Equus caballus TRAP1, TNF receptor-associated protein 1

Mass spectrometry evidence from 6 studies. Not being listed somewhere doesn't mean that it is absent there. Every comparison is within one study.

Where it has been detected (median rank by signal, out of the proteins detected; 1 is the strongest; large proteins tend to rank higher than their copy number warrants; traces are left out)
  endometrium  #63 of 2000 (1 study)
  yolk sac fluid  #210 of 660 (1 study)
  right ventricle  #640 of 4600 (1 study)
  left atrium  #700 of 3100 (3 studies, 390 to 1400)
  left ventricle  #1200 of 3600 (2 studies, 670 to 1600)
  right atrium  #1200 of 3900 (2 studies, 670 to 1700)
  myofibroblasts  #1200 of 3200 (1 study)